nexilin (F actin binding protein) (NEXN) in Equus caballus

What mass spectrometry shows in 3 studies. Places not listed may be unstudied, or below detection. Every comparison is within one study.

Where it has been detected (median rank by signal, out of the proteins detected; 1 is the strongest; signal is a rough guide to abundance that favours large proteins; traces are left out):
left ventricle; no. 1800 of 4500 (1 study)
left atrium; no. 2300 of 4500 (1 study)
myofibroblasts; no. 2100 of 3200 (1 study)
right ventricle; no. 2500 of 4600 (1 study)
superficial digital flexor tendon; no. 2800 of 4600 (1 study)
deep digital flexor tendon; no. 2700 of 3900 (1 study)
right atrium; no. 3300 of 4800 (1 study)